Aminolevulinic acid

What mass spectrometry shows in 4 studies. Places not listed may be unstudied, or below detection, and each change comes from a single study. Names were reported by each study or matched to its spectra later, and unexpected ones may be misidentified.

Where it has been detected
• heart (Mus musculus) [1 study]
• tadpole (Xenopus tropicalis) [1 study]
• whole tadpole (Xenopus tropicalis) [1 study]
• cecal microbiota (microbial community) [1 study]